**Vaccinia virus OPG172 – Protein A43 [P26671]**

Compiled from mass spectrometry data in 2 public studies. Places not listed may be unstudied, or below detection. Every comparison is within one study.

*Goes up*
human HFFF-TERT fibroblasts, cell-surface glycoprotein enrichment; vaccinia virus infection (18 h) vs mock: 16-fold (n=2)
human PANC-1 pancreatic carcinoma cells; vvDD-IL15 vaccinia virus infection vs mock: 7.7-fold (n=4)
human PANC-1 pancreatic carcinoma cells; vvDD-IL2 vaccinia virus infection vs mock: 7.4-fold (n=4)